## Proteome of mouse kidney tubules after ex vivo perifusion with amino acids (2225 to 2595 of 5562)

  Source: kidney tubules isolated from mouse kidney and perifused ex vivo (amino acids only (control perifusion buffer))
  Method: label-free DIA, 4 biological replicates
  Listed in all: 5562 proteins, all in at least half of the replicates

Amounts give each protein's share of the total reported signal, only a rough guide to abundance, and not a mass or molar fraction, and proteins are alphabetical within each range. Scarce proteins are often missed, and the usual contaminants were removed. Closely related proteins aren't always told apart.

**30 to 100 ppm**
Ano6 (Anoctamin-6) [Q6P9J9]; Ap3s1 (AP-3 complex subunit sigma-1) [Q9DCR2]; Appl1 (DCC-interacting protein 13-alpha) [Q8K3H0]; Aspscr1 (Tether containing UBX domain for GLUT4) [Q8VBT9]; Bzw2 (eIF5-mimic protein 1) [Q91VK1]; Ccar2 (Cell cycle and apoptosis regulator protein 2) [Q8VDP4]; Cfb (Complement factor B) [P04186]; Clptm1 (Putative lipid scramblase CLPTM1) [Q8VBZ3]; Copg2 (Coatomer subunit gamma-2) [Q9QXK3].
Creld2 (Protein disulfide isomerase Creld2) [Q9CYA0]; Cul2 (Cullin-2) [Q9D4H8]; Cyp2d22 (Cytochrome P450) [Q9JKY7]; Des (Desmin) [P31001]; Drg1 (Developmentally-regulated GTP-binding protein 1) [P32233]; Exoc3l2 (Exocyst complex component 3-like 2) [D3YUP5]; Gart (Trifunctional purine biosynthetic protein adenosine-3) [Q64737]; Gtf2i (General transcription factor II-I) [Q9ESZ8]; Ik (Protein Red) [Q9Z1M8].
Lmbrd2 (G-protein coupled receptor-associated protein LMBRD2) [Q8C561]; Mipep (Mitochondrial intermediate peptidase) [A6H611]; Mrpl16 (Large ribosomal subunit protein uL16m) [Q99N93]; Mrps25 (Small ribosomal subunit protein mS25) [Q9D125]; Mtap (S-methyl-5'-thioadenosine phosphorylase) [Q9CQ65]; Napg (Gamma-soluble NSF attachment protein) [Q9CWZ7]; Oma1 (Metalloendopeptidase OMA1, mitochondrial) [Q9D8H7]; Oxsm (3-oxoacyl-[acyl-carrier-protein] synthase, mitochondrial) [Q9D404]; Palm3 (Paralemmin-3) [A2TJV2].
Pds5b (Sister chromatid cohesion protein PDS5 homolog B) [Q4VA53]; Phactr4 (Phosphatase and actin regulator 4) [Q501J7]; Ppp1r21 (Protein phosphatase 1 regulatory subunit 21) [Q3TDD9]; Prpf39 (Pre-mRNA-processing factor 39) [Q8K2Z2]; Rab17 (Ras-related protein Rab-17) [P35292]; Rbm3 (RNA-binding protein 3) [O89086]; Retn (Resistin) [Q99P87]; Septin9 (Septin-9) [Q80UG5]; Sgpl1 (Sphingosine-1-phosphate lyase 1) [Q8R0X7].
Sigmar1 (Sigma non-opioid intracellular receptor 1) [O55242]; Slc22a22 (Solute carrier family 22 member 22) [Q8R0S9]; Spcs2 (Signal peptidase complex subunit 2) [Q9CYN2]; Srrm2 (Serine/arginine repetitive matrix protein 2) [Q8BTI8]; Tcn2 (Transcobalamin-2) [O88968]; Tnpo1 (Transportin-1) [Q8BFY9]; Vps11 (Vacuolar protein sorting-associated protein 11 homolog) [Q91W86]; Yars2 (Tyrosine--tRNA ligase, mitochondrial) [Q8BYL4].

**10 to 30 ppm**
Abcd4 (Lysosomal cobalamin transporter ABCD4) [O89016]; Abhd4 ((Lyso)-N-acylphosphatidylethanolamine lipase) [Q8VD66]; Abi1 (Abl interactor 1) [Q8CBW3]; Abraxas2 (BRISC complex subunit Abraxas 2) [Q3TCJ1]; Acmsd (2-amino-3-carboxymuconate-6-semialdehyde decarboxylase) [Q8R519]; Acsl5 (Long-chain-fatty-acid--CoA ligase 5) [Q8JZR0]; Agk (Acylglycerol kinase, mitochondrial) [Q9ESW4]; Ago2 (Protein argonaute-2) [Q8CJG0]; Aimp2 (Aminoacyl tRNA synthase complex-interacting multifunctional protein 2) [Q8R010]; Akr1c13 (Aldo-keto reductase family 1 member C13) [Q8VC28]; Alg5 (Dolichyl-phosphate beta-glucosyltransferase) [Q9DB25]; Ambp (Protein AMBP) [Q07456]; Amdhd2 (N-acetylglucosamine-6-phosphate deacetylase) [Q8JZV7]; Anp32b (Acidic leucine-rich nuclear phosphoprotein 32 family member B) [Q9EST5].
Anxa3 (Annexin A3) [O35639]; Aoah (Acyloxyacyl hydrolase) [O35298]; Apex1 (DNA repair nuclease/redox regulator APEX1) [P28352]; Api5 (Apoptosis inhibitor 5) [O35841]; Apoe (Apolipoprotein E) [P08226]; App (Amyloid-beta precursor protein) [P12023]; Arfgap2 (ADP-ribosylation factor GTPase-activating protein 2) [Q99K28]; Arhgap17 (Rho GTPase-activating protein 17) [Q3UIA2]; Arhgap24 (Rho GTPase-activating protein 24) [Q8C4V1]; Arl2 (ADP-ribosylation factor-like protein 2) [Q9D0J4]; Atxn2l (Ataxin-2-like protein) [Q7TQH0]; Bag1 (BAG family molecular chaperone regulator 1) [Q60739]; Bag6 (Large proline-rich protein BAG6) [Q9Z1R2]; Bcam (Basal cell adhesion molecule) [Q9R069].
Bcl2l1 (Bcl-2-like protein 1) [Q64373]; Bri3bp (BRI3-binding protein) [Q8BXV2]; Bsdc1 (BSD domain-containing protein 1) [Q80Y55]; C2cd2 (C2 domain-containing protein 2) [E9Q3C1]; Cadm4 (Cell adhesion molecule 4) [Q8R464]; Capn1 (Calpain-1 catalytic subunit) [O35350]; Capza1 (F-actin-capping protein subunit alpha-1) [P47753]; Cars2 (Probable cysteine--tRNA ligase, mitochondrial) [Q8BYM8]; Cask (Peripheral plasma membrane protein CASK) [O70589]; Casr (Extracellular calcium-sensing receptor) [Q9QY96]; Cd2ap (CD2-associated protein) [Q9JLQ0]; Cd82 (CD82 antigen) [P40237]; Cdipt (CDP-diacylglycerol--inositol 3-phosphatidyltransferase) [Q8VDP6]; Cdk5rap3 (CDK5 regulatory subunit-associated protein 3) [Q99LM2].
Cherp (Calcium homeostasis endoplasmic reticulum protein) [Q8CGZ0]; Chia (Acidic mammalian chitinase) [Q91XA9]; Chid1 (Chitinase domain-containing protein 1) [Q922Q9]; Chmp2b (Charged multivesicular body protein 2b) [Q8BJF9]; Chmp3 (Charged multivesicular body protein 3) [Q9CQ10]; Chuk (Inhibitor of nuclear factor kappa-B kinase subunit alpha) [Q60680]; Cideb (Lipid transferase CIDEB) [O70303]; Clasp2 (CLIP-associating protein 2) [Q8BRT1]; Cmtm6 (CKLF-like MARVEL transmembrane domain-containing protein 6) [Q9CZ69]; Cnnm2 (Metal transporter CNNM2) [Q3TWN3]; Cnot1 (CCR4-NOT transcription complex subunit 1) [Q6ZQ08]; Cog2 (Conserved oligomeric Golgi complex subunit 2) [Q921L5]; Cog4 (Conserved oligomeric Golgi complex subunit 4) [Q8R1U1]; Copb1 (Coatomer subunit beta) [Q9JIF7].
Cope (Coatomer subunit epsilon) [O89079]; Cops2 (COP9 signalosome complex subunit 2) [P61202]; Coq3 (Ubiquinone biosynthesis O-methyltransferase, mitochondrial) [Q8BMS4]; Cr1l (Complement component receptor 1-like protein) [Q64735]; Crk (Adapter molecule crk) [Q64010]; Crocc (Rootletin) [Q8CJ40]; Cryzl1 (Quinone oxidoreductase-like protein 1) [Q921W4]; Ctbp1 (C-terminal-binding protein 1) [O88712]; Ctbp2 (C-terminal-binding protein 2) [P56546]; Ctbs (Di-N-acetylchitobiase) [Q8R242]; Cul1 (Cullin-1) [Q9WTX6]; Cul4a (Cullin-4A) [Q3TCH7]; Cul5 (Cullin-5) [Q9D5V5]; Cux1 (Homeobox protein cut-like 1) [P53564].
Cyfip1 (Cytoplasmic FMR1-interacting protein 1) [Q7TMB8]; Cyp2a4 (Cytochrome P450 2A4) [P15392]; Dag1 (Dystroglycan 1) [Q62165]; Dctn5 (Dynactin subunit 5) [Q9QZB9]; Dctn6 (Dynactin subunit 6) [Q9WUB4]; Ddx19a (ATP-dependent RNA helicase DDX19A) [Q61655]; Ddx46 (Probable ATP-dependent RNA helicase DDX46) [Q569Z5]; Dennd1a (DENN domain-containing protein 1A) [Q8K382]; Dhrs7 (Dehydrogenase/reductase SDR family member 7) [Q9CXR1]; Dhx29 (ATP-dependent RNA helicase DHX29) [Q6PGC1]; Diaph1 (Protein diaphanous homolog 1) [O08808]; Dnajc19 (Mitochondrial import inner membrane translocase subunit TIM14) [Q9CQV7]; Dnajc9 (DnaJ homolog subfamily C member 9) [Q91WN1]; Dpys (Dihydropyrimidinase) [Q9EQF5].
Dtnb (Dystrobrevin beta) [O70585]; Edc4 (Enhancer of mRNA-decapping protein 4) [Q3UJB9]; Ehd2 (EH domain-containing protein 2) [Q8BH64]; Ei24 (Etoposide-induced protein 2.4) [Q61070]; Eif3c (Eukaryotic translation initiation factor 3 subunit C) [Q8R1B4]; Eif4h (Eukaryotic translation initiation factor 4H) [Q9WUK2]; Elp4 (Elongator complex protein 4) [Q9ER73]; Epcam (Epithelial cell adhesion molecule) [Q99JW5]; Erap1 (Endoplasmic reticulum aminopeptidase 1) [Q9EQH2]; Ero1a (ERO1-like protein alpha) [Q8R180]; Exosc10 (Exosome complex component 10) [P56960]; Faf2 (FAS-associated factor 2) [Q3TDN2]; Fam107b (Protein FAM107B) [Q3TGF2]; Fam20b (Glycosaminoglycan xylosylkinase) [Q8VCS3].
Fam3c (Protein FAM3C) [Q91VU0]; Fam98c (Family with sequence similarity 98, member C) [E9PYD1]; Farp1 (FERM, ARHGEF and pleckstrin domain-containing protein 1) [F8VPU2]; Fasn (Fatty acid synthase) [P19096]; Fhl3 (Four and a half LIM domains protein 3) [Q9R059]; Flad1 (FAD synthase) [Q8R123]; Fn3k (Fructosamine-3-kinase) [Q9ER35]; Fut8 (Alpha-(1,6)-fucosyltransferase) [Q9WTS2]; Galnt14 (Polypeptide N-acetylgalactosaminyltransferase 14) [Q8BVG5]; Gbe1 (1,4-alpha-glucan-branching enzyme) [Q9D6Y9]; Gbf1 (Golgi-specific brefeldin A-resistance guanine nucleotide exchange factor 1) [Q6DFZ1]; Gfpt1 (Glutamine--fructose-6-phosphate aminotransferase [isomerizing] 1) [P47856]; Gltp (Glycolipid transfer protein) [Q9JL62]; Glul (Glutamine synthetase) [P15105].
Glyr1 (Cytokine-like nuclear factor N-PAC) [Q922P9]; Gmds (GDP-mannose 4,6 dehydratase) [Q8K0C9]; Golm2 (Protein GOLM2) [Q6P2L7]; Gosr2 (Golgi SNAP receptor complex member 2) [O35166]; Gpam (Glycerol-3-phosphate acyltransferase 1, mitochondrial) [Q61586]; Grsf1 (G-rich sequence factor 1) [Q8C5Q4]; Gusb (Beta-glucuronidase) [P12265]; Habp4 (Intracellular hyaluronan-binding protein 4) [Q9JKS5]; Hdac1 (Histone deacetylase 1) [O09106]; Hexim1 (Protein HEXIM1) [Q8R409]; Hip1r (Huntingtin-interacting protein 1-related protein) [Q9JKY5]; Hmbs (Porphobilinogen deaminase) [P22907]; Hook3 (Protein Hook homolog 3) [Q8BUK6]; Hras (GTPase HRas) [Q61411].
Hs1bp3 (HCLS1-binding protein 3) [Q3TC93]; Hspa14 (Heat shock 70 kDa protein 14) [Q99M31]; Hspa4l (Heat shock 70 kDa protein 4L) [P48722]; Hspb1 (Heat shock protein beta-1) [P14602]; Ilf2 (Interleukin enhancer-binding factor 2) [Q9CXY6]; Impdh2 (Inosine-5'-monophosphate dehydrogenase 2) [P24547]; Inpp5b (Type II inositol 1,4,5-trisphosphate 5-phosphatase) [Q8K337]; Ints3 (Integrator complex subunit 3) [Q7TPD0]; Irak4 (Interleukin-1 receptor-associated kinase 4) [Q8R4K2]; Isca1 (Iron-sulfur cluster assembly 1 homolog, mitochondrial) [Q9D924]; Kap (Kidney androgen-regulated protein) [P61110]; Kcnj10 (ATP-sensitive inward rectifier potassium channel 10) [Q9JM63]; Kctd12 (BTB/POZ domain-containing protein KCTD12) [Q6WVG3]; Kidins220 (Kinase D-interacting substrate 220) [E9Q9B7].
Kpna3 (Importin subunit alpha-4) [O35344]; Lamtor5 (Ragulator complex protein LAMTOR5) [Q9D1L9]; Larp1 (La-related protein 1) [Q6ZQ58]; Lmtk2 (Serine/threonine-protein kinase LMTK2) [Q3TYD6]; Lnpep (Leucyl-cystinyl aminopeptidase) [Q8C129]; Lrrc19 (Leucine-rich repeat-containing protein 19) [Q8BZT5]; Lrrc8d (Volume-regulated anion channel subunit LRRC8D) [Q8BGR2]; Luc7l2 (Putative RNA-binding protein Luc7-like 2) [Q7TNC4]; Lztfl1 (Leucine zipper transcription factor-like protein 1) [Q9JHQ5]; Mal2 (Protein MAL2) [Q8BI08]; Map2k2 (Dual specificity mitogen-activated protein kinase kinase 2) [Q63932]; Mark2 (Serine/threonine-protein kinase MARK2) [Q05512]; Mcu (Calcium uniporter protein, mitochondrial) [Q3UMR5]; Me2 (NAD-dependent malic enzyme, mitochondrial) [Q99KE1].
Meak7 (MTOR-associated protein MEAK7) [Q8K0P3]; Mgam (Maltase-glucoamylase) [A0A571BF69]; Mmab (Corrinoid adenosyltransferase MMAB) [Q9D273]; Mroh1 (Maestro heat-like repeat-containing protein family member 1) [E0CZ22]; Mrpl14 (Large ribosomal subunit protein uL14m) [Q9D1I6]; Mrpl20 (Large ribosomal subunit protein bL20m) [Q9CQL4]; Mrpl46 (Large ribosomal subunit protein mL46) [Q9EQI8]; Mrpl48 (Large ribosomal subunit protein mL48) [Q8JZS9]; Mrps18b (Small ribosomal subunit protein mS40) [Q99N84]; Mrps21 (Small ribosomal subunit protein bS21m) [P58059]; Mrs2 (Magnesium transporter MRS2 homolog, mitochondrial) [Q5NCE8]; Msi2 (RNA-binding protein Musashi homolog 2) [Q920Q6]; Mtnd1 (NADH-ubiquinone oxidoreductase chain 1) [P03888]; Mtrex (Exosome RNA helicase MTR4) [Q9CZU3].
Mvd (Diphosphomevalonate decarboxylase) [Q99JF5]; Naa50 (N-alpha-acetyltransferase 50) [Q6PGB6]; Nae1 (NEDD8-activating enzyme E1 regulatory subunit) [Q8VBW6]; Nat2 (Arylamine N-acetyltransferase 2) [P50295]; Ncbp2as2 (Ncbp2 antisense 2 (head to head)) [A0A0J9YTR2]; Ncoa5 (Nuclear receptor coactivator 5) [Q91W39]; Ncoa7 (Nuclear receptor coactivator 7) [Q6DFV7]; Nek7 (Serine/threonine-protein kinase Nek7) [Q9ES74]; Nfia (Nuclear factor 1 A-type) [Q02780]; Nmnat3 (Nicotinamide/nicotinic acid mononucleotide adenylyltransferase 3) [Q99JR6]; Nubp2 (Cytosolic Fe-S cluster assembly factor NUBP2) [Q9R061]; Nudt4 (Diphosphoinositol polyphosphate phosphohydrolase 2) [Q8R2U6]; Nudt5 (ADP-sugar pyrophosphatase) [Q9JKX6]; Nudt7 (Peroxisomal coenzyme A diphosphatase NUDT7) [Q99P30].
Numb (Protein numb homolog) [Q9QZS3]; Nup133 (Nuclear pore complex protein Nup133) [Q8R0G9]; Nup50 (Nuclear pore complex protein Nup50) [Q9JIH2]; Nup62 (Nuclear pore glycoprotein p62) [Q63850]; Nup98 (Nuclear pore complex protein Nup98-Nup96) [Q6PFD9]; Osbpl10 (Oxysterol-binding protein-related protein 10) [S4R1M9]; Osbpl3 (Oxysterol-binding protein-related protein 3) [Q9DBS9]; Oxsr1 (Serine/threonine-protein kinase OSR1) [Q6P9R2]; P3h1 (Prolyl 3-hydroxylase 1) [Q3V1T4]; Pafah1b2 (Platelet-activating factor acetylhydrolase IB subunit alpha2) [Q61206]; Pank1 (Pantothenate kinase 1) [Q8K4K6]; Pcdh1 (Protocadherin 1) [Q8CFX3]; Pcnp (PEST proteolytic signal-containing nuclear protein) [Q6P8I4]; Pctp (Phosphatidylcholine transfer protein) [P53808].
Pdpr (Pyruvate dehydrogenase phosphatase regulatory subunit, mitochondrial) [Q7TSQ8]; Pecam1 (Platelet endothelial cell adhesion molecule) [Q08481]; Pex1 (Peroxisomal ATPase PEX1) [Q5BL07]; Pex16 (Peroxisomal membrane protein PEX16) [Q91XC9]; Pex39 (Peroxisomal biogenesis factor 39) [Q9D727]; Pex5 (Peroxisomal targeting signal 1 receptor) [O09012]; Pex6 (Peroxisomal ATPase PEX6) [Q99LC9]; Pfdn6 (Prefoldin subunit 6) [Q03958]; Pi4k2a (Phosphatidylinositol 4-kinase type 2-alpha) [Q2TBE6]; Pisd (Phosphatidylserine decarboxylase proenzyme, mitochondrial) [Q8BSF4]; Pkd2 (Polycystin-2) [O35245]; Plekhg3 (Pleckstrin homology domain-containing family G member 3) [Q4VAC9]; Plgrkt (Plasminogen receptor (KT)) [Q9D3P8]; Plpp3 (Phospholipid phosphatase 3) [Q99JY8].
Poldip3 (Polymerase delta-interacting protein 3) [Q8BG81]; Ppfibp1 (Liprin-beta-1) [Q8C8U0]; Ppic (Peptidyl-prolyl cis-trans isomerase C) [P30412]; Ppox (Protoporphyrinogen oxidase) [P51175]; Ppp1r12a (Protein phosphatase 1 regulatory subunit 12A) [Q9DBR7]; Ppp2cb/Ppp2ca (Serine/threonine-protein phosphatase 2A catalytic subunit beta isoform) [P62715]; Ppp6r3 (Serine/threonine-protein phosphatase 6 regulatory subunit 3) [Q922D4]; Prkag1 (5'-AMP-activated protein kinase subunit gamma-1) [O54950]; Prkar1a (cAMP-dependent protein kinase type I-alpha regulatory subunit) [Q9DBC7]; Prpf3 (U4/U6 small nuclear ribonucleoprotein Prp3) [Q922U1]; Prpf38b (Pre-mRNA-splicing factor 38B) [Q80SY5]; Prpsap2 (Phosphoribosyl pyrophosphate synthase-associated protein 2) [Q8R574]; Prrc2a (Protein PRRC2A) [Q7TSC1]; Psat1 (Phosphoserine aminotransferase) [Q99K85].
Psmd9 (26S proteasome non-ATPase regulatory subunit 9) [Q9CR00]; Psph (Phosphoserine phosphatase) [Q99LS3]; Ptges (Prostaglandin E synthase) [Q9JM51]; Ptgr1 (Prostaglandin reductase 1) [Q91YR9]; Ptpn6 (Tyrosine-protein phosphatase non-receptor type 6) [P29351]; Ptprk (Receptor-type tyrosine-protein phosphatase kappa) [P35822]; Pttg1ip (Pituitary tumor-transforming gene 1 protein-interacting protein) [Q8R143]; Q8WUR0 (Protein C19orf12 homolog); Qki (KH domain-containing RNA-binding protein QKI) [Q9QYS9]; Rab4a (Ras-related protein Rab-4A) [P56371]; Rab8b (Ras-related protein Rab-8B) [P61028]; Rabgap1 (Rab GTPase-activating protein 1) [A2AWA9]; Rai14 (Ankycorbin) [Q9EP71]; Rap2a (Ras-related protein Rap-2a) [Q80ZJ1].
Rbm25 (RNA-binding protein 25) [B2RY56]; Rcc2 (Protein RCC2) [Q8BK67]; Rdh11 (Retinol dehydrogenase 11) [Q9QYF1]; Rmnd1 (Required for meiotic nuclear division protein 1 homolog) [Q8CI78]; Rnf114 (E3 ubiquitin-protein ligase RNF114) [Q9ET26]; Rp2 (Protein XRP2) [Q9EPK2]; Rpl22l1 (Ribosomal protein eL22-like 1) [Q9D7S7]; Rps17 (Small ribosomal subunit protein eS17) [P63276]; Rps29 (Small ribosomal subunit protein uS14) [P62274]; Ruvbl1 (RuvB-like 1) [P60122]; Ruvbl2 (RuvB-like 2) [Q9WTM5]; Sae1 (SUMO-activating enzyme subunit 1) [Q9R1T2]; Safb (Scaffold attachment factor B1) [D3YXK2]; Samhd1 (Deoxynucleoside triphosphate triphosphohydrolase SAMHD1) [Q60710].
Sars2 (Serine--tRNA ligase, mitochondrial) [Q9JJL8]; Scyl2 (SCY1-like protein 2) [Q8CFE4]; Sec11a (Signal peptidase complex catalytic subunit SEC11A) [Q9R0P6]; Sec13 (Protein SEC13 homolog) [Q9D1M0]; Septin2 (Septin-2) [P42208]; Sestd1 (SEC14 domain and spectrin repeat-containing protein 1) [Q80UK0]; Sf3b6 (Splicing factor 3B subunit 6) [P59708]; Sil1 (Nucleotide exchange factor SIL1) [Q9EPK6]; Skic8 (Superkiller complex protein 8) [Q9ERF3]; Slc10a2 (Ileal sodium/bile acid cotransporter) [P70172]; Slc16a12 (Monocarboxylate transporter 12) [Q8BGC3]; Slc19a1 (Reduced folate transporter) [P41438]; Slc25a40 (Mitochondrial glutathione transporter SLC25A40) [Q8BGP6]; Slc38a10 (Solute carrier family 38 member 10) [Q5I012].
Slc44a4 (Choline transporter-like protein 4) [Q91VA1]; Smap2 (Stromal membrane-associated protein 2) [Q7TN29]; Smarca2 (SWI/SNF-related matrix-associated actin-dependent regulator of chromatin subfamily A member 2) [Q6DIC0]; Smarcc2 (SWI/SNF complex subunit SMARCC2) [Q6PDG5]; Smim8 (Small integral membrane protein 8) [Q9CQQ0]; Smpd2 (Sphingomyelin phosphodiesterase 2) [O70572]; Snf8 (Vacuolar-sorting protein SNF8) [Q9CZ28]; Snrpb/Snrpn (Small nuclear ribonucleoprotein-associated protein B) [P27048]; Snrpd1 (Small nuclear ribonucleoprotein Sm D1) [P62315]; Snu13 (NHP2-like protein 1) [Q9D0T1]; Snx8 (Sorting nexin-8) [Q8CFD4]; Sorbs2 (Sorbin and SH3 domain-containing protein 2) [Q3UTJ2]; Spink1 (Serine protease inhibitor Kazal-type 1) [P09036]; Spryd4 (SPRY domain-containing protein 4) [Q91WK1].
Src (Proto-oncogene tyrosine-protein kinase Src) [P05480]; Srsf10 (Serine/arginine-rich splicing factor 10) [Q9R0U0]; Srsf5 (Serine/arginine-rich splicing factor 5) [O35326]; Stk24 (Serine/threonine-protein kinase 24) [Q99KH8]; Strn3 (Striatin-3) [Q9ERG2]; Stx12 (Syntaxin-12) [Q9ER00]; Surf4 (Surfeit locus protein 4) [Q64310]; Syne2 (Nesprin-2) [Q6ZWQ0]; Tango2 (Transport and Golgi organization 2 homolog) [P54797]; Tapt1 (Transmembrane anterior posterior transformation protein 1) [Q4VBD2]; Tbc1d9b (TBC1 domain family member 9B) [Q5SVR0]; Thoc2 (THO complex subunit 2) [B1AZI6]; Timp3 (Metalloproteinase inhibitor 3) [P39876]; Tm9sf2 (Transmembrane 9 superfamily member 2) [P58021].
Tm9sf4 (Transmembrane 9 superfamily member 4) [Q8BH24]; Tmem177 (Transmembrane protein 177) [Q8BPE4]; Tmem186 (Transmembrane protein 186) [Q9CR76]; Tmem70 (Transmembrane protein 70, mitochondrial) [Q921N7]; Tmppe (Transmembrane protein with metallophosphoesterase domain) [D3Z286]; Tmx3 (Protein disulfide-isomerase TMX3) [Q8BXZ1]; Tomm22 (Mitochondrial import receptor subunit TOM22 homolog) [Q9CPQ3]; Trappc4 (Trafficking protein particle complex subunit 4) [Q9ES56]; Trip11 (Thyroid hormone receptor interactor 11) [E9Q512]; Trnt1 (CCA tRNA nucleotidyltransferase 1, mitochondrial) [Q8K1J6]; Tsr2 (Pre-rRNA-processing protein TSR2 homolog) [Q8C8T8]; Tysnd1 (Peroxisomal leader peptide-processing protease) [Q9DBA6]; U2af1 (Splicing factor U2AF 35 kDa subunit) [Q9D883]; U2af2 (Splicing factor U2AF 65 kDa subunit) [P26369].
Uba3 (NEDD8-activating enzyme E1 catalytic subunit) [Q8C878]; Ube2d3/Ube2d2 (Ubiquitin-conjugating enzyme E2 D3) [P61079]; Ubl3 (Ubiquitin-like protein 3) [Q9Z2M6]; Ubr4 (E3 ubiquitin-protein ligase UBR4) [A2AN08]; Uchl3 (Ubiquitin carboxyl-terminal hydrolase isozyme L3) [Q9JKB1]; Uck1 (Uridine-cytidine kinase 1) [P52623]; Ufl1 (E3 UFM1-protein ligase 1) [Q8CCJ3]; Vamp2 (Vesicle-associated membrane protein 2) [P63044]; Vat1 (Synaptic vesicle membrane protein VAT-1 homolog) [Q62465]; Vps28 (Vacuolar protein sorting-associated protein 28 homolog) [Q9D1C8]; Vta1 (Vacuolar protein sorting-associated protein VTA1 homolog) [Q9CR26]; Wars2 (Tryptophan--tRNA ligase, mitochondrial) [Q9CYK1]; Wdfy1 (WD repeat and FYVE domain-containing protein 1) [E9Q4P1]; Xpo1 (Exportin-1) [Q6P5F9].
Xrcc5 (X-ray repair cross-complementing protein 5) [P27641]; Yipf4 (Protein YIPF4) [Q8C407]; Zbtb20 (Zinc finger and BTB domain-containing protein 20) [Q8K0L9]; Zbtb8os (Protein archease) [Q505B7]; Znf326 (DBIRD complex subunit ZNF326) [O88291].